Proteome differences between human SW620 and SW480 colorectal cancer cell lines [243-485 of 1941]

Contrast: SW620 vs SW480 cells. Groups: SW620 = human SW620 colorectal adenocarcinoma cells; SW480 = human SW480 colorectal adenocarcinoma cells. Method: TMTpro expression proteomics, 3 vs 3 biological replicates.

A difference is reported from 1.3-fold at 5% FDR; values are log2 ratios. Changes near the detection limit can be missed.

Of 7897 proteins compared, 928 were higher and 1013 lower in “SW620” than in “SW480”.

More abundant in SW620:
• CARD9, Caspase recruitment domain-containing protein 9 [+1.0, q=7e-07]
• SERPINE2, Glia-derived nexin [+1.0, q=9e-06]
• GCHFR, GTP cyclohydrolase 1 feedback regulatory protein [+0.9, q=1e-05]
• EPS8L3, Epidermal growth factor receptor kinase substrate 8-like protein 3 [+0.9, q=2e-06]
• ADAT3, Probable inactive tRNA-specific adenosine deaminase-like protein 3 [+0.9, q=6e-06]
• FIG4, Polyphosphoinositide phosphatase [+0.9, q=2e-06]
• IST1, IST1 homolog [+0.9, q=8e-07]
• SMOX, Spermine oxidase [+0.9, q=2e-06]
• GPRASP2, G-protein coupled receptor-associated sorting protein 2 [+0.9, q=3e-05]
• FKBP5, Peptidyl-prolyl cis-trans isomerase FKBP5 [+0.9, q=8e-07]
• PRCP, Lysosomal Pro-X carboxypeptidase [+0.9, q=8e-05]
• ACADS, Short-chain specific acyl-CoA dehydrogenase, mitochondrial [+0.9, q=4e-06]
• PSPH, Phosphoserine phosphatase [+0.9, q=6e-06]
• SVIL, Supervillin [+0.9, q=1e-06]
• PLXND1, Plexin-D1 [+0.9, q=2e-05]
• MYO5C, Unconventional myosin-Vc [+0.9, q=3e-06]
• CARS1, Cysteine--tRNA ligase, cytoplasmic [+0.9, q=3e-06]
• PCBD1, Pterin-4-alpha-carbinolamine dehydratase [+0.9, q=6e-06]
• HGD, Homogentisate 1,2-dioxygenase [+0.9, q=2e-05]
• TMT1A, Thiol S-methyltransferase TMT1A [+0.9, q=9e-06]
• SERPINF1, Pigment epithelium-derived factor [+0.9, q=0.0001]
• NEK6, Serine/threonine-protein kinase Nek6 [+0.9, q=2e-06]
• FOSL1, Fos-related antigen 1 [+0.9, q=0.0002]
• SLC38A2, Sodium-coupled neutral amino acid symporter 2 [+0.9, q=1e-05]
• SH3BGRL, Adapter SH3BGRL [+0.9, q=3e-06]
• CHDH, Choline dehydrogenase, mitochondrial [+0.9, q=9e-07]
• SGPL1, Sphingosine-1-phosphate lyase 1 [+0.9, q=9e-07]
• PRTFDC1, Phosphoribosyltransferase domain-containing protein 1 [+0.9, q=0.0003]
• CTTN, Src substrate cortactin [+0.9, q=1e-05]
• GFM2, Ribosome-releasing factor 2, mitochondrial [+0.9, q=1e-06]
• GPAT3, Glycerol-3-phosphate acyltransferase 3 [+0.9, q=2e-06]
• RBM47, RNA-binding protein 47 [+0.9, q=1e-06]
• TMT1B, Thiol S-methyltransferase TMT1B [+0.9, q=1e-06]
• PLCD3, 1-phosphatidylinositol 4,5-bisphosphate phosphodiesterase delta-3 [+0.9, q=1e-05]
• PLGRKT, Plasminogen receptor (KT) [+0.9, q=4e-06]
• GNG4, Guanine nucleotide-binding protein G(I)/G(S)/G(O) subunit gamma-4 [+0.9, q=0.0002]
• GTPBP2, GTP-binding protein 2 [+0.9, q=3e-06]
• AP3S2, AP-3 complex subunit sigma-2 [+0.9, q=2e-05]
• SPRYD3, SPRY domain-containing protein 3 [+0.9, q=4e-06]
• PYCR1, Pyrroline-5-carboxylate reductase 1, mitochondrial [+0.9, q=1e-06]
• KANK1, KN motif and ankyrin repeat domain-containing protein 1 [+0.9, q=1e-06]
• CDKN2A, Tumor suppressor ARF [+0.9, q=0.0002]
• YARS1, Tyrosine--tRNA ligase, cytoplasmic [+0.9, q=2e-06]
• RASAL1, RasGAP-activating-like protein 1 [+0.9, q=1e-06]
• ARL2BP, ADP-ribosylation factor-like protein 2-binding protein [+0.9, q=6e-06]
• GMFG, Glia maturation factor gamma [+0.9, q=0.0003]
• CPPED1, Serine/threonine-protein phosphatase CPPED1 [+0.9, q=1e-05]
• NDUFS7, NADH dehydrogenase [ubiquinone] iron-sulfur protein 7, mitochondrial [+0.9, q=2e-06]
• PLS3, Plastin-3 [+0.9, q=1e-05]
• MSN, Moesin [+0.9, q=1e-06]
• RCOR2, REST corepressor 2 [+0.9, q=5e-06]
• DNAJC12, DnaJ homolog subfamily C member 12 [+0.9, q=7e-06]
• PDF, Peptide deformylase, mitochondrial [+0.9, q=5e-06]
• CMTM4, CKLF-like MARVEL transmembrane domain-containing protein 4 [+0.9, q=8e-06]
• CIRBP, Cold-inducible RNA-binding protein [+0.9, q=1e-06]
• PALD1, Paladin [+0.8, q=2e-06]
• WDR37, WD repeat-containing protein 37 [+0.8, q=8e-05]
• GALNT7, N-acetylgalactosaminyltransferase 7 [+0.8, q=1e-06]
• STAP2, Signal-transducing adaptor protein 2 [+0.8, q=6e-06]
• CYFIP2, Cytoplasmic FMR1-interacting protein 2 [+0.8, q=3e-06]
• HMGCL, Hydroxymethylglutaryl-CoA lyase, mitochondrial [+0.8, q=1e-06]
• FGD3, FYVE, RhoGEF and PH domain-containing protein 3 [+0.8, q=0.0002]
• H1-0, Histone H1.0 [+0.8, q=3e-06]
• POGLUT3, Protein O-glucosyltransferase 3 [+0.8, q=1e-06]
• CDH1, Cadherin-1 [+0.8, q=1e-05]
• DOCK6, Dedicator of cytokinesis protein 6 [+0.8, q=2e-06]
• AP1S2, AP-1 complex subunit sigma-2 [+0.8, q=1e-06]
• H3-7, Histone H3-7 [+0.8, q=1e-05]
• GABARAPL2, Gamma-aminobutyric acid receptor-associated protein-like 2 [+0.8, q=4e-06]
• TSPO, Translocator protein [+0.8, q=1e-05]
• PLBD1, Phospholipase B-like 1 [+0.8, q=3e-05]
• MISP, Mitotic interactor and substrate of PLK1 [+0.8, q=1e-06]
• PDLIM3, PDZ and LIM domain protein 3 [+0.8, q=2e-06]
• RDH10, Retinol dehydrogenase 10 [+0.8, q=1e-06]
• KARS1, Lysine--tRNA ligase [+0.8, q=4e-06]
• PRKACB, cAMP-dependent protein kinase catalytic subunit beta [+0.8, q=1e-06]
• SH3KBP1, SH3 domain-containing kinase-binding protein 1 [+0.8, q=3e-06]
• CFDP1, Craniofacial development protein 1 [+0.8, q=4e-06]
• TRADD, Tumor necrosis factor receptor type 1-associated DEATH domain protein [+0.8, q=1e-05]
• SHTN1, Shootin-1 [+0.8, q=2e-06]
• COMT, Catechol O-methyltransferase [+0.8, q=2e-06]
• MAGI3, Membrane-associated guanylate kinase, WW and PDZ domain-containing protein 3 [+0.8, q=1e-05]
• SHMT2, Serine hydroxymethyltransferase, mitochondrial [+0.8, q=5e-06]
• PUS1, Pseudouridylate synthase 1 homolog [+0.8, q=2e-06]
• ETFB, Electron transfer flavoprotein subunit beta [+0.8, q=2e-06]
• CARMIL1, F-actin-uncapping protein LRRC16A [+0.8, q=1e-06]
• AMIGO2, Amphoterin-induced protein 2 [+0.8, q=0.0003]
• LMNB2, Lamin-B2 [+0.8, q=2e-06]
• TMSB4X, Thymosin beta-4 [+0.8, q=0.0004]
• MYCBP2, E3 ubiquitin-protein ligase MYCBP2 [+0.8, q=2e-06]
• NES, Nestin [+0.8, q=5e-06]
• ACOT4, Peroxisomal succinyl-coenzyme A thioesterase [+0.8, q=7e-05]
• RBM3, RNA-binding protein 3 [+0.8, q=2e-06]
• MACC1, Metastasis-associated in colon cancer protein 1 [+0.8, q=2e-06]
• TMEM231, Transmembrane protein 231 [+0.8, q=5e-06]
• PHYHIPL, Phytanoyl-CoA hydroxylase-interacting protein-like [+0.8, q=2e-06]
• ETFA, Electron transfer flavoprotein subunit alpha, mitochondrial [+0.8, q=5e-06]
• SUPV3L1, ATP-dependent RNA helicase SUPV3L1, mitochondrial [+0.8, q=2e-06]
• CYP27A1, Sterol 26-hydroxylase, mitochondrial [+0.8, q=2e-05]
• ANXA3, Annexin A3 [+0.8, q=3e-06]
• WWP2, NEDD4-like E3 ubiquitin-protein ligase WWP2 [+0.8, q=2e-06]
• BCLAF3, BCLAF1 and THRAP3 family member 3 [+0.8, q=1e-05]
• GALK2, N-acetylgalactosamine kinase [+0.8, q=1e-05]
• GPRC5C, G-protein coupled receptor family C group 5 member C [+0.8, q=7e-06]
• ATP23, Mitochondrial inner membrane protease ATP23 homolog [+0.8, q=0.0002]
• HNRNPF, Heterogeneous nuclear ribonucleoprotein F [+0.8, q=2e-06]
• PRF1, Perforin-1 [+0.8, q=7e-06]
• TP53, Cellular tumor antigen p53 [+0.8, q=2e-06]
• POF1B, Protein POF1B [+0.8, q=2e-06]
• NAT1, Arylamine N-acetyltransferase 1 [+0.8, q=2e-06]
• SYT1, Synaptotagmin-1 [+0.8, q=2e-06]
• LGALS3, Galectin-3 [+0.8, q=1e-05]
• PSD2, PH and SEC7 domain-containing protein 2 [+0.8, q=0.0001]
• NKD1, Protein naked cuticle homolog 1 [+0.8, q=2e-06]
• DEF6, Differentially expressed in FDCP 6 homolog [+0.8, q=3e-06]
• IKBKB, Inhibitor of nuclear factor kappa-B kinase subunit beta [+0.8, q=3e-06]
• FKBP11, Peptidyl-prolyl cis-trans isomerase FKBP11 [+0.8, q=2e-06]
• CLYBL, Citramalyl-CoA lyase, mitochondrial [+0.8, q=6e-06]
• NAXD, ATP-dependent (S)-NAD(P)H-hydrate dehydratase [+0.8, q=6e-06]
• PLIN3, Perilipin-3 [+0.8, q=2e-06]
• SLC25A1, Tricarboxylate transport protein, mitochondrial [+0.8, q=2e-06]

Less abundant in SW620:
• VPS26C, Vacuolar protein sorting-associated protein 26C [-1.1, q=2e-06]
• SETD5, Histone-lysine N-methyltransferase SETD5 [-1.1, q=3e-06]
• PPDPF, Pancreatic progenitor cell differentiation and proliferation factor [-1.1, q=2e-06]
• RAB3D, Ras-related protein Rab-3D [-1.1, q=4e-06]
• KIF20A, Kinesin-like protein KIF20A [-1.1, q=5e-07]
• FAM83D, Protein FAM83D [-1.1, q=6e-07]
• SEPTIN10, Septin-10 [-1.1, q=5e-07]
• SAA1, Serum amyloid A-1 protein [-1.0, q=2e-06]
• NOSIP, Nitric oxide synthase-interacting protein [-1.0, q=5e-07]
• SLC8A2, Sodium/calcium exchanger 2 [-1.0, q=0.0009]
• ZNF608, Zinc finger protein 608 [-1.0, q=8e-07]
• BCL2L15, Bcl-2-like protein 15 [-1.0, q=3e-05]
• CDC20, Cell division cycle protein 20 homolog [-1.0, q=5e-06]
• FKBP14, Peptidyl-prolyl cis-trans isomerase FKBP14 [-1.0, q=1e-06]
• CDK10, Cyclin-dependent kinase 10 [-1.0, q=2e-05]
• GYG1, Glycogenin-1 [-1.0, q=5e-06]
• ABLIM2, Actin-binding LIM protein 2 [-1.0, q=6e-06]
• NAPG, Gamma-soluble NSF attachment protein [-1.0, q=2e-06]
• RAB12, Ras-related protein Rab-12 [-1.0, q=5e-07]
• KBTBD7, Kelch repeat and BTB domain-containing protein 7 [-1.0, q=6e-05]
• HMGCS1, Hydroxymethylglutaryl-CoA synthase, cytoplasmic [-1.0, q=5e-07]
• CKM, Creatine kinase M-type [-1.0, q=4e-05]
• PDIA6, Protein disulfide-isomerase A6 [-1.0, q=5e-07]
• SDHAF3, Succinate dehydrogenase assembly factor 3, mitochondrial [-1.0, q=6e-06]
• MYH7B, Myosin-7B [-1.0, q=6e-07]
• IREB2, Iron-responsive element-binding protein 2 [-1.0, q=6e-07]
• FAM204A, Protein FAM204A [-1.0, q=6e-07]
• PTGR1, Prostaglandin reductase 1 [-1.0, q=3e-06]
• DDAH1, N(G),N(G)-dimethylarginine dimethylaminohydrolase 1 [-1.0, q=6e-07]
• GYS1, Glycogen [starch] synthase, muscle [-1.0, q=2e-06]
• DCLK1, Serine/threonine-protein kinase DCLK1 [-1.0, q=3e-06]
• KLRG2, Killer cell lectin-like receptor subfamily G member 2 [-1.0, q=2e-06]
• REEP2, Receptor expression-enhancing protein 2 [-1.0, q=4e-06]
• CRYBG1, Beta/gamma crystallin domain-containing protein 1 [-1.0, q=6e-07]
• ITGA1, Integrin alpha-1 [-1.0, q=7e-07]
• CRIP2, Cysteine-rich protein 2 [-1.0, q=6e-07]
• CRB3, Protein crumbs homolog 3 [-1.0, q=0.02]
• PPP1R9A, Neurabin-1 [-1.0, q=1e-06]
• CDCA3, Cell division cycle-associated protein 3 [-1.0, q=2e-06]
• LRPAP1, Alpha-2-macroglobulin receptor-associated protein [-1.0, q=7e-07]
• BCL2L12, Bcl-2-like protein 12 [-1.0, q=3e-05]
• SHROOM3, Protein Shroom3 [-1.0, q=7e-07]
• PBK, Lymphokine-activated killer T-cell-originated protein kinase [-1.0, q=7e-07]
• METTL9, Protein-L-histidine N-pros-methyltransferase [-1.0, q=4e-06]
• B3GNT2, N-acetyllactosaminide beta-1,3-N-acetylglucosaminyltransferase 2 [-1.0, q=4e-06]
• CAB39L, Calcium-binding protein 39-like [-0.9, q=7e-07]
• FABP6, Gastrotropin [-0.9, q=8e-07]
• ZDHHC2, Palmitoyltransferase ZDHHC2 [-0.9, q=2e-05]
• AP1M2, AP-1 complex subunit mu-2 [-0.9, q=2e-06]
• MBP, Myelin basic protein [-0.9, q=2e-05]
• DICER1, Endoribonuclease Dicer [-0.9, q=9e-07]
• KCTD12, BTB/POZ domain-containing protein KCTD12 [-0.9, q=3e-06]
• SLC35A4, SLC35A4 upstream open reading frame protein [-0.9, q=0.001]
• FKBP4, Peptidyl-prolyl cis-trans isomerase FKBP4 [-0.9, q=8e-07]
• HSPBP1, Hsp70-binding protein 1 [-0.9, q=7e-06]
• SRI, Sorcin [-0.9, q=2e-06]
• ALPP, Alkaline phosphatase, placental type [-0.9, q=2e-06]
• RIOK2, Serine/threonine-protein kinase RIO2 [-0.9, q=2e-06]
• LAMC2, Laminin subunit gamma-2 [-0.9, q=1e-06]
• AURKA, Aurora kinase A [-0.9, q=2e-06]
• YWHAQ, 14-3-3 protein theta [-0.9, q=9e-07]
• CTSZ, Cathepsin Z [-0.9, q=1e-05]
• GRAMD4, GRAM domain-containing protein 4 [-0.9, q=5e-05]
• CTNNA1, Catenin alpha-1 [-0.9, q=9e-07]
• TTK, Dual specificity protein kinase TTK [-0.9, q=2e-06]
• RNF25, E3 ubiquitin-protein ligase RNF25 [-0.9, q=4e-06]
• KIF23, Kinesin-like protein KIF23 [-0.9, q=8e-07]
• BMP7, Bone morphogenetic protein 7 [-0.9, q=4e-06]
• ZNF428, Zinc finger protein 428 [-0.9, q=4e-06]
• ABLIM3, Actin-binding LIM protein 3 [-0.9, q=3e-05]
• HYCC1, Hyccin [-0.9, q=3e-06]
• LPCAT2, Lysophosphatidylcholine acyltransferase 2 [-0.9, q=1e-06]
• MBOAT7, Membrane-bound acylglycerophosphatidylinositol O-acyltransferase MBOAT7 [-0.9, q=5e-06]
• GRK6, G protein-coupled receptor kinase 6 [-0.9, q=2e-06]
• KLHDC10, Kelch domain-containing protein 10 [-0.9, q=6e-06]
• SERPINI1, Neuroserpin [-0.9, q=1e-06]
• SORT1, Sortilin [-0.9, q=5e-06]
• RTF2, Replication termination factor 2 [-0.9, q=1e-06]
• STARD7, StAR-related lipid transfer protein 7, mitochondrial [-0.9, q=4e-06]
• TMX2, Thioredoxin-related transmembrane protein 2 [-0.9, q=1e-06]
• CRABP2, Cellular retinoic acid-binding protein 2 [-0.9, q=9e-06]
• METAP2, Methionine aminopeptidase 2 [-0.9, q=1e-06]
• CNPY4, Protein canopy homolog 4 [-0.9, q=4e-06]
• CACNA2D1, Voltage-dependent calcium channel subunit alpha-2/delta-1 [-0.9, q=1e-06]
• HADH, Hydroxyacyl-coenzyme A dehydrogenase, mitochondrial [-0.9, q=1e-06]
• MRFAP1, MORF4 family-associated protein 1 [-0.9, q=6e-05]
• SAPCD2, Suppressor APC domain-containing protein 2 [-0.9, q=7e-06]
• ANLN, Anillin [-0.9, q=1e-06]
• FIS1, Mitochondrial fission 1 protein [-0.9, q=1e-06]
• KRIT1, Krev interaction trapped protein 1 [-0.9, q=3e-06]
• TSR3, 18S rRNA aminocarboxypropyltransferase [-0.9, q=1e-06]
• PRKACG, cAMP-dependent protein kinase catalytic subunit gamma [-0.9, q=2e-06]
• MAGED2, Melanoma-associated antigen D2 [-0.9, q=1e-06]
• PICK1, PRKCA-binding protein [-0.8, q=2e-05]
• CST5, Cystatin-D [-0.8, q=1e-05]
• PDCD2L, Programmed cell death protein 2-like [-0.8, q=1e-05]
• KPNA2, Importin subunit alpha-1 [-0.8, q=2e-06]
• MYO10, Unconventional myosin-X [-0.8, q=1e-06]
• IGFBP2, Insulin-like growth factor-binding protein 2 [-0.8, q=2e-06]
• POMT1, Protein O-mannosyl-transferase 1 [-0.8, q=6e-06]
• CDCA7L, Cell division cycle-associated 7-like protein [-0.8, q=9e-06]
• MEST, Mesoderm-specific transcript homolog protein [-0.8, q=7e-05]
• DNAJB2, DnaJ homolog subfamily B member 2 [-0.8, q=5e-06]
• S100A3, Protein S100-A3 [-0.8, q=3e-06]
• GKAP1, G kinase-anchoring protein 1 [-0.8, q=4e-06]
• TBCB, Tubulin-folding cofactor B [-0.8, q=7e-06]
• FAM83H, Protein FAM83H [-0.8, q=1e-06]
• STRA6, Receptor for retinol uptake STRA6 [-0.8, q=3e-06]
• CLDN7, Claudin-7 [-0.8, q=7e-05]
• CEP290, Centrosomal protein of 290 kDa [-0.8, q=4e-05]
• SLC22A5, Organic cation/carnitine transporter 2 [-0.8, q=7e-05]
• CHST11, Carbohydrate sulfotransferase 11 [-0.8, q=1e-06]
• GPC1, Glypican-1 [-0.8, q=1e-06]
• MKI67, Proliferation marker protein Ki-67 [-0.8, q=1e-06]
• PRKRIP1, PRKR-interacting protein 1 [-0.8, q=3e-06]
• HSPH1, Heat shock protein 105 kDa [-0.8, q=2e-06]
• ZNF124, Zinc finger protein 124 [-0.8, q=0.0003]
• PDCD5, Programmed cell death protein 5 [-0.8, q=2e-06]
• GOLM1, Golgi membrane protein 1 [-0.8, q=1e-06]
• CBFA2T2, Protein CBFA2T2 [-0.8, q=2e-06]
• SYT7, Synaptotagmin-7 [-0.8, q=4e-05]
• PFN2, Profilin-2 [-0.8, q=2e-06]